Title: Homo sapiens MORN repeat-containing protein 4 (MORN4)

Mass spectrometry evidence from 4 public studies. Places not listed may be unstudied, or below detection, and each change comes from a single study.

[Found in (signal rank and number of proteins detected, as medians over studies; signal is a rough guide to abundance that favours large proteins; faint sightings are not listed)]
* iPSC-derived dopaminergic neurons; #3900 of 8800 (1 study)

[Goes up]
* cortical organoids (IDMA medium) vs undifferentiated iPSCs — 10-week cortical organoids differentiated from human induced pluripotent stem cells vs human induced pluripotent stem cells (UCLiOO017-A-1 line) — quantified only in IDMA organoid (n=3)
* day 60 vs day 40 — intact dorsal forebrain-enriched telencephalic organoids grown from human H9 embryonic stem cells — 1.5-fold (n=3)

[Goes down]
* HSV-1 (MOI 0.1, 5 days) vs mock infection — human iPSC-derived (KOLF2.1J) neurons differentiated for 21 days — 1.6-fold (n=3)
* HSV-1 (MOI 1, 5 days) vs mock infection — human iPSC-derived (KOLF2.1J) neurons differentiated for 21 days — quantified only in mock 5 d (n=3)